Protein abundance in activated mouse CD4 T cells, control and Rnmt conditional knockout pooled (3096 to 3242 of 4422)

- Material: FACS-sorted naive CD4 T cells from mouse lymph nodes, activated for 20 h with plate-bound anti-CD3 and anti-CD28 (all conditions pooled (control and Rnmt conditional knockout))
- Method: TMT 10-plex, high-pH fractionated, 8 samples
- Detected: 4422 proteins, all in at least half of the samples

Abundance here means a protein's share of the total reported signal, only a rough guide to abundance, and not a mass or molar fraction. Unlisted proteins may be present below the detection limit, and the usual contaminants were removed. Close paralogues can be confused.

{"rank": 3096, "symbol": "Mtmr1", "description": "Phosphatidylinositol-3-phosphate phosphatase MTMR1", "share (ppm)": 64}
{"rank": 3097, "symbol": "Psen1", "description": "Presenilin-1", "share (ppm)": 64}
{"rank": 3098, "symbol": "Ilvbl", "description": "2-hydroxyacyl-CoA lyase 2", "share (ppm)": 64}
{"rank": 3099, "symbol": "Tvp23b", "description": "Golgi apparatus membrane protein TVP23 homolog B", "share (ppm)": 64}
{"rank": 3100, "symbol": "Znf143", "description": "Zinc finger protein 143", "share (ppm)": 63}
{"rank": 3101, "symbol": "Lztfl1", "description": "Leucine zipper transcription factor-like protein 1", "share (ppm)": 63}
{"rank": 3102, "symbol": "Gsto1", "description": "Glutathione S-transferase omega-1", "share (ppm)": 63}
{"rank": 3103, "symbol": "Gdap2", "description": "Ganglioside-induced differentiation-associated protein 2", "share (ppm)": 63}
{"rank": 3104, "symbol": "Gcat", "description": "2-amino-3-ketobutyrate coenzyme A ligase, mitochondrial", "share (ppm)": 63}
{"rank": 3105, "symbol": "Trim27", "description": "Zinc finger protein RFP", "share (ppm)": 63}
{"rank": 3106, "symbol": "Orai1", "description": "Calcium release-activated calcium channel protein 1", "share (ppm)": 63}
{"rank": 3107, "symbol": "Hspa13", "description": "Heat shock 70 kDa protein 13", "share (ppm)": 63}
{"rank": 3108, "symbol": "Ogfod3", "description": "2-oxoglutarate and iron-dependent oxygenase domain-containing protein 3", "share (ppm)": 63}
{"rank": 3109, "symbol": "Rad18", "description": "E3 ubiquitin-protein ligase RAD18", "share (ppm)": 63}
{"rank": 3110, "symbol": "Rai1", "description": "Retinoic acid-induced protein 1", "share (ppm)": 63}
{"rank": 3111, "symbol": "Nemp2", "description": "Nuclear envelope integral membrane protein 2", "share (ppm)": 63}
{"rank": 3112, "symbol": "Actr1b", "description": "Beta-centractin", "share (ppm)": 63}
{"rank": 3113, "symbol": "Mettl23/Kcnk13", "description": "Histone-arginine methyltransferase METTL23", "share (ppm)": 63}
{"rank": 3114, "symbol": "Fnta", "description": "Protein farnesyltransferase/geranylgeranyltransferase type-1 subunit alpha", "share (ppm)": 63}
{"rank": 3115, "symbol": "Cnot9", "description": "CCR4-NOT transcription complex subunit 9", "share (ppm)": 63}
{"rank": 3116, "symbol": "Wiz", "description": "Protein Wiz", "share (ppm)": 63}
{"rank": 3117, "symbol": "Q6PIU9", "description": "Uncharacterized protein FLJ45252 homolog", "share (ppm)": 63}
{"rank": 3118, "symbol": "Bcas3", "description": "BCAS3 microtubule associated cell migration factor", "share (ppm)": 63}
{"rank": 3119, "symbol": "Ssu72", "description": "RNA polymerase II subunit A C-terminal domain phosphatase SSU72", "share (ppm)": 62}
{"rank": 3120, "symbol": "Rassf1", "description": "Ras association domain-containing protein 1", "share (ppm)": 62}
{"rank": 3121, "symbol": "Sphk2", "description": "Sphingosine kinase 2", "share (ppm)": 62}
{"rank": 3122, "symbol": "Pcnp", "description": "PEST proteolytic signal-containing nuclear protein", "share (ppm)": 62}
{"rank": 3123, "symbol": "Dennd10", "description": "DENN domain-containing protein 10", "share (ppm)": 62}
{"rank": 3124, "symbol": "Tfdp1", "description": "Transcription factor Dp-1", "share (ppm)": 62}
{"rank": 3125, "symbol": "Arhgap27", "description": "Rho GTPase-activating protein 27", "share (ppm)": 62}
{"rank": 3126, "symbol": "Nsd1", "description": "Histone-lysine N-methyltransferase, H3 lysine-36 specific", "share (ppm)": 62}
{"rank": 3127, "symbol": "Arl3", "description": "ADP-ribosylation factor-like protein 3", "share (ppm)": 62}
{"rank": 3128, "symbol": "Synrg", "description": "Synergin gamma", "share (ppm)": 62}
{"rank": 3129, "symbol": "Ppcs", "description": "Phosphopantothenate--cysteine ligase", "share (ppm)": 62}
{"rank": 3130, "symbol": "Acad10", "description": "Acyl-CoA dehydrogenase family member 10", "share (ppm)": 62}
{"rank": 3131, "symbol": "Rhot2", "description": "Mitochondrial Rho GTPase 2", "share (ppm)": 62}
{"rank": 3132, "symbol": "Lsm4", "description": "U6 snRNA-associated Sm-like protein LSm4", "share (ppm)": 62}
{"rank": 3133, "symbol": "Kdm1a", "description": "Lysine-specific histone demethylase 1A", "share (ppm)": 62}
{"rank": 3134, "symbol": "Pgm2l1", "description": "Glucose 1,6-bisphosphate synthase", "share (ppm)": 62}
{"rank": 3135, "symbol": "Cdk13", "description": "Cyclin-dependent kinase 13", "share (ppm)": 62}
{"rank": 3136, "symbol": "Cnn3", "description": "Calponin-3", "share (ppm)": 62}
{"rank": 3137, "symbol": "Vps53", "description": "Vacuolar protein sorting-associated protein 53 homolog", "share (ppm)": 62}
{"rank": 3138, "symbol": "Taok1", "description": "Serine/threonine-protein kinase TAO1", "share (ppm)": 62}
{"rank": 3139, "symbol": "Polb", "description": "DNA polymerase beta", "share (ppm)": 62}
{"rank": 3140, "symbol": "Kcna3", "description": "Potassium voltage-gated channel subfamily A member 3", "share (ppm)": 62}
{"rank": 3141, "symbol": "Map3k2", "description": "Mitogen-activated protein kinase kinase kinase 2", "share (ppm)": 62}
{"rank": 3142, "symbol": "Gse1", "description": "Genetic suppressor element 1", "share (ppm)": 62}
{"rank": 3143, "symbol": "Pex3", "description": "Peroxisomal biogenesis factor 3", "share (ppm)": 62}
{"rank": 3144, "symbol": "Sinhcaf", "description": "SIN3-HDAC complex-associated factor", "share (ppm)": 61}
{"rank": 3145, "symbol": "Pofut1", "description": "GDP-fucose protein O-fucosyltransferase 1", "share (ppm)": 61}
{"rank": 3146, "symbol": "Ezh2", "description": "Histone-lysine N-methyltransferase EZH2", "share (ppm)": 61}
{"rank": 3147, "symbol": "Clic4", "description": "Chloride intracellular channel protein 4", "share (ppm)": 61}
{"rank": 3148, "symbol": "Stx7", "description": "Syntaxin-7", "share (ppm)": 61}
{"rank": 3149, "symbol": "Morf4l1", "description": "Mortality factor 4-like protein 1", "share (ppm)": 61}
{"rank": 3150, "symbol": "Dph2", "description": "2-(3-amino-3-carboxypropyl)histidine synthase subunit 2", "share (ppm)": 61}
{"rank": 3151, "symbol": "Ndor1", "description": "NADPH-dependent diflavin oxidoreductase 1", "share (ppm)": 61}
{"rank": 3152, "symbol": "Tnks1bp1", "description": "182 kDa tankyrase-1-binding protein", "share (ppm)": 61}
{"rank": 3153, "symbol": "Dcakd", "description": "Dephospho-CoA kinase domain-containing protein", "share (ppm)": 61}
{"rank": 3154, "symbol": "Vps13a", "description": "Intermembrane lipid transfer protein VPS13A", "share (ppm)": 61}
{"rank": 3155, "symbol": "Pgs1", "description": "CDP-diacylglycerol--glycerol-3-phosphate 3-phosphatidyltransferase, mitochondrial", "share (ppm)": 61}
{"rank": 3156, "symbol": "Tango6", "description": "Transport and Golgi organization protein 6 homolog", "share (ppm)": 61}
{"rank": 3157, "symbol": "Snx12", "description": "Sorting nexin-12", "share (ppm)": 61}
{"rank": 3158, "symbol": "Nacc1", "description": "Nucleus accumbens-associated protein 1", "share (ppm)": 61}
{"rank": 3159, "symbol": "Rad54l2", "description": "Helicase ARIP4", "share (ppm)": 61}
{"rank": 3160, "symbol": "Wdr91", "description": "WD repeat-containing protein 91", "share (ppm)": 61}
{"rank": 3161, "symbol": "Kctd10", "description": "BTB/POZ domain-containing adapter for CUL3-mediated RhoA degradation protein 3", "share (ppm)": 61}
{"rank": 3162, "symbol": "Cog7", "description": "Conserved oligomeric Golgi complex subunit 7", "share (ppm)": 61}
{"rank": 3163, "symbol": "Dph1", "description": "2-(3-amino-3-carboxypropyl)histidine synthase subunit 1", "share (ppm)": 61}
{"rank": 3164, "symbol": "Dlg3", "description": "Disks large homolog 3", "share (ppm)": 60}
{"rank": 3165, "symbol": "Ncapg2", "description": "Condensin-2 complex subunit G2", "share (ppm)": 60}
{"rank": 3166, "symbol": "Polr1d", "description": "DNA-directed RNA polymerases I and III subunit RPAC2", "share (ppm)": 60}
{"rank": 3167, "symbol": "Exosc3", "description": "Exosome complex component RRP40", "share (ppm)": 60}
{"rank": 3168, "symbol": "Nup35", "description": "Nucleoporin NUP35", "share (ppm)": 60}
{"rank": 3169, "symbol": "Sirt6", "description": "NAD-dependent protein deacylase sirtuin-6", "share (ppm)": 60}
{"rank": 3170, "symbol": "Ints11", "description": "Integrator complex subunit 11", "share (ppm)": 60}
{"rank": 3171, "symbol": "Taf7", "description": "Transcription initiation factor TFIID subunit 7", "share (ppm)": 60}
{"rank": 3172, "symbol": "Mphosph10", "description": "U3 small nucleolar ribonucleoprotein protein MPP10", "share (ppm)": 60}
{"rank": 3173, "symbol": "Kdm4c", "description": "Lysine-specific demethylase 4C", "share (ppm)": 60}
{"rank": 3174, "symbol": "Atxn3", "description": "Ataxin-3", "share (ppm)": 60}
{"rank": 3175, "symbol": "Psmg2", "description": "Proteasome assembly chaperone 2", "share (ppm)": 60}
{"rank": 3176, "symbol": "Dlat", "description": "Dihydrolipoyllysine-residue acetyltransferase component of pyruvate dehydrogenase complex, mitochondrial", "share (ppm)": 60}
{"rank": 3177, "symbol": "Tmem160", "description": "Transmembrane protein 160", "share (ppm)": 60}
{"rank": 3178, "symbol": "Hsd17b11", "description": "Estradiol 17-beta-dehydrogenase 11", "share (ppm)": 60}
{"rank": 3179, "symbol": "Ppfibp1", "description": "Liprin-beta-1", "share (ppm)": 60}
{"rank": 3180, "symbol": "Ece2", "description": "Endothelin-converting enzyme 2", "share (ppm)": 60}
{"rank": 3181, "symbol": "Vcl", "description": "Vinculin", "share (ppm)": 60}
{"rank": 3182, "symbol": "Rab27a/Rab27b", "description": "Ras-related protein Rab-27A", "share (ppm)": 60}
{"rank": 3183, "symbol": "Urgcp", "description": "Up-regulator of cell proliferation", "share (ppm)": 60}
{"rank": 3184, "symbol": "Vps41", "description": "Vacuolar protein sorting-associated protein 41 homolog", "share (ppm)": 60}
{"rank": 3185, "symbol": "Gosr2", "description": "Golgi SNAP receptor complex member 2", "share (ppm)": 59}
{"rank": 3186, "symbol": "Trpc4ap", "description": "Short transient receptor potential channel 4-associated protein", "share (ppm)": 59}
{"rank": 3187, "symbol": "Retreg3", "description": "Reticulophagy regulator 3", "share (ppm)": 59}
{"rank": 3188, "symbol": "Akr1c18", "description": "Aldo-keto reductase family 1 member C18", "share (ppm)": 59}
{"rank": 3189, "symbol": "Agpat3", "description": "1-acyl-sn-glycerol-3-phosphate acyltransferase gamma", "share (ppm)": 59}
{"rank": 3190, "symbol": "Abcb8", "description": "Mitochondrial potassium channel ATP-binding subunit", "share (ppm)": 59}
{"rank": 3191, "symbol": "Maea", "description": "E3 ubiquitin-protein transferase MAEA", "share (ppm)": 59}
{"rank": 3192, "symbol": "Q5XFZ0", "description": "UPF0711 protein C18orf21 homolog", "share (ppm)": 59}
{"rank": 3193, "symbol": "Ech1", "description": "Delta(3,5)-Delta(2,4)-dienoyl-CoA isomerase, mitochondrial", "share (ppm)": 59}
{"rank": 3194, "symbol": "Dctn3", "description": "Dynactin subunit 3", "share (ppm)": 59}
{"rank": 3195, "symbol": "Ppfia2", "description": "Liprin-alpha-2", "share (ppm)": 59}
{"rank": 3196, "symbol": "Pih1d1", "description": "PIH1 domain-containing protein 1", "share (ppm)": 59}
{"rank": 3197, "symbol": "Efr3a", "description": "Protein EFR3 homolog A", "share (ppm)": 59}
{"rank": 3198, "symbol": "Gabpb2", "description": "GA-binding protein subunit beta-2", "share (ppm)": 59}
{"rank": 3199, "symbol": "Trip4", "description": "Activating signal cointegrator 1", "share (ppm)": 59}
{"rank": 3200, "symbol": "Cic", "description": "Protein capicua homolog", "share (ppm)": 59}
{"rank": 3201, "symbol": "Exoc6b", "description": "Exocyst complex component 6B", "share (ppm)": 59}
{"rank": 3202, "symbol": "Triobp", "description": "TRIO and F-actin-binding protein", "share (ppm)": 59}
{"rank": 3203, "symbol": "Akt1", "description": "RAC-alpha serine/threonine-protein kinase", "share (ppm)": 59}
{"rank": 3204, "symbol": "Ube3c", "description": "Ubiquitin-protein ligase E3C", "share (ppm)": 59}
{"rank": 3205, "symbol": "Tiam1", "description": "Rho guanine nucleotide exchange factor TIAM1", "share (ppm)": 59}
{"rank": 3206, "symbol": "Sin3b", "description": "Paired amphipathic helix protein Sin3b", "share (ppm)": 58}
{"rank": 3207, "symbol": "Mrps11", "description": "Small ribosomal subunit protein uS11m", "share (ppm)": 58}
{"rank": 3208, "symbol": "Rprd1a", "description": "Regulation of nuclear pre-mRNA domain-containing protein 1A", "share (ppm)": 58}
{"rank": 3209, "symbol": "Cirbp", "description": "Cold-inducible RNA-binding protein", "share (ppm)": 58}
{"rank": 3210, "symbol": "Ccdc25", "description": "Coiled-coil domain-containing protein 25", "share (ppm)": 58}
{"rank": 3211, "symbol": "Tsr3", "description": "18S rRNA aminocarboxypropyltransferase", "share (ppm)": 58}
{"rank": 3212, "symbol": "Cdk5rap3", "description": "CDK5 regulatory subunit-associated protein 3", "share (ppm)": 58}
{"rank": 3213, "symbol": "Taf11", "description": "Transcription initiation factor TFIID subunit 11", "share (ppm)": 58}
{"rank": 3214, "symbol": "S100pbp", "description": "S100P-binding protein", "share (ppm)": 58}
{"rank": 3215, "symbol": "LRWD1", "description": "Leucine-rich repeat and WD repeat-containing protein 1", "share (ppm)": 58}
{"rank": 3216, "symbol": "Nrf1", "description": "Nuclear respiratory factor 1", "share (ppm)": 58}
{"rank": 3217, "symbol": "H2bc21", "description": "Histone H2B type 2-E", "share (ppm)": 58}
{"rank": 3218, "symbol": "Frg1", "description": "Protein FRG1", "share (ppm)": 58}
{"rank": 3219, "symbol": "Tmc6", "description": "Transmembrane channel-like protein 6", "share (ppm)": 58}
{"rank": 3220, "symbol": "Klc2", "description": "Kinesin light chain 2", "share (ppm)": 58}
{"rank": 3221, "symbol": "Atp6ap1", "description": "V-type proton ATPase subunit S1", "share (ppm)": 58}
{"rank": 3222, "symbol": "Cog5", "description": "Conserved oligomeric Golgi complex subunit 5", "share (ppm)": 58}
{"rank": 3223, "symbol": "Cnnm3", "description": "Metal transporter CNNM3", "share (ppm)": 58}
{"rank": 3224, "symbol": "Ino80b", "description": "INO80 complex subunit B", "share (ppm)": 58}
{"rank": 3225, "symbol": "Abhd12", "description": "Lysophosphatidylserine lipase ABHD12", "share (ppm)": 58}
{"rank": 3226, "symbol": "Bola2", "description": "BolA-like protein 2", "share (ppm)": 58}
{"rank": 3227, "symbol": "Yrdc", "description": "Threonylcarbamoyl-AMP synthase", "share (ppm)": 58}
{"rank": 3228, "symbol": "Purb", "description": "Transcriptional regulator protein Pur-beta", "share (ppm)": 58}
{"rank": 3229, "symbol": "Fem1b", "description": "Protein fem-1 homolog B", "share (ppm)": 58}
{"rank": 3230, "symbol": "Ogfod1", "description": "Prolyl 3-hydroxylase OGFOD1", "share (ppm)": 58}
{"rank": 3231, "symbol": "Rnf25", "description": "E3 ubiquitin-protein ligase RNF25", "share (ppm)": 57}
{"rank": 3232, "symbol": "Rb1", "description": "Retinoblastoma-associated protein", "share (ppm)": 57}
{"rank": 3233, "symbol": "Rbm48", "description": "RNA-binding protein 48", "share (ppm)": 57}
{"rank": 3234, "symbol": "Arhgap18", "description": "Rho GTPase-activating protein 18", "share (ppm)": 57}
{"rank": 3235, "symbol": "Lpxn", "description": "Leupaxin", "share (ppm)": 57}
{"rank": 3236, "symbol": "Wdr12", "description": "Ribosome biogenesis protein WDR12", "share (ppm)": 57}
{"rank": 3237, "symbol": "Esco1", "description": "N-acetyltransferase ESCO1", "share (ppm)": 57}
{"rank": 3238, "symbol": "Preb", "description": "Guanine nucleotide-exchange factor SEC12", "share (ppm)": 57}
{"rank": 3239, "symbol": "Rufy3", "description": "Protein RUFY3", "share (ppm)": 57}
{"rank": 3240, "symbol": "Ccdc127", "description": "Coiled-coil domain-containing protein 127", "share (ppm)": 57}
{"rank": 3241, "symbol": "Syf2", "description": "Pre-mRNA-splicing factor SYF2", "share (ppm)": 57}
{"rank": 3242, "symbol": "Nup50", "description": "Nuclear pore complex protein Nup50", "share (ppm)": 57}